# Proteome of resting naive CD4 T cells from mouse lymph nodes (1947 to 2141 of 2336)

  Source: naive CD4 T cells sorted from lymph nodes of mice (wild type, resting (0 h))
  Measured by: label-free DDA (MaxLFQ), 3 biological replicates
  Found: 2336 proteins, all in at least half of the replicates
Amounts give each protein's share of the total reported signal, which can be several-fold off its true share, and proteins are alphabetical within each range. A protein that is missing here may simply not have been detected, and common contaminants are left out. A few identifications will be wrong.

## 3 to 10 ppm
  Abi1
  Acsl5
  Acss1
  Adi1
  Ak3
  Akr1c13
  Amy1
  Ap1s1
  Arhgap17
  Arhgef2
  Arl2
  Ash2l
  Atl3
  Atp13a1
  Atp6v1c1
  Bag5
  Baz1a
  Bms1
  Bphl
  Brix1
  Bsg
  Camk2g
  Casp6
  Ccdc9
  Cd2ap
  Cdc40
  Cdk11b
  Cdk9
  Cenpv
  Clic4
  Clptm1
  Copg2
  Cops7a
  Cryl1
  Csde1
  Cul1
  Cwc27
  Cyth4
  Dcun1d1
  Ddx27
  Ddx54
  Dgkz
  Dhx38
  Dimt1
  Dlgap4
  Dnajc3
  Dnmt3a
  Eif2b2
  Eif2b5
  Eif2s3y
  Emc2
  Emg1
  Eno3
  Epb41l2
  Erbin
  Exosc1
  Fgb
  Foxp1
  Gak
  Gba1
  Get4
  Gnpda2
  Gorasp2
  Hagh
  Hdlbp
  Hectd1
  Herc4
  Hexa
  Hmgcs1
  Hsd17b11/Hsd17b13
  Idi1
  Ifit3
  Imp3
  Imp4
  Ipo4
  Irf2bpl
  Irf3
  Itpr3
  Kat7
  Kat8
  Kdm5d/Kdm5c
  Kin
  Kpna3
  Krt8
  Lims1/Lims2
  Marcksl1
  Maz
  Mien1
  Mob3a
  Morc3
  Mpi
  Mre11
  Mrpl49
  Ms4a4b
  Mtx2
  Ndrg3
  Ndufab1
  Nek9
  Ngly1
  Noc4l
  Nploc4
  Nr3c1
  Nub1
  Nudcd3
  Nudt9
  Nup35
  Otulinl
  Papola/Papolb
  Pcif1
  Pfdn4
  Picalm
  Pigs
  Pigu
  Pitpnc1
  Plin3
  Plrg1
  Polb
  Polr1c
  Ppil2
  Ppil3
  Ppp1r10
  Ppp1r9b
  Ppp2r5e
  Ppp3ca
  Ppp3r1
  Ppp4c
  Ppt1
  Ppwd1
  Prkaa1/Prkaa2
  Prmt3
  Prpsap1
  Psmf1
  Psmg1
  Pstpip1
  Ptpn11
  Pwp1
  Qrich1
  Rad50
  Ranbp9
  Rapgef6
  Rbm19
  Rbm4
  Rbm6
  Rbpj
  Rcl1
  Rnf2
  Rnpep
  Rpf2
  Rpia
  Rrp1b
  Rrp7a
  Rtn4
  S100a11
  Sbf1
  Sec16a
  Serpinb9
  Sirt7
  Slc1a5
  Slc35a4
  Slc7a1
  Smad2/Smad3/Smad9
  Smc4
  Smyd5
  Snap23
  Snf8
  Sra1
  Srsf9
  Stat5a
  Stx7
  Tbl1x
  Tbl3
  Tdrp
  Thoc5
  Thumpd3
  Timm17b
  Top2a
  Tpd52
  Trim21
  Tubgcp3
  Ube2g1
  Ubr4
  Ubxn4
  Ufd1
  Unc45a
  Usp15
  Usp47
  Vac14
  Vapb
  Vps25
  Vrk3
  Wapl
  Wdr18
  Wdr37
  Zc3h18
  Zc3h4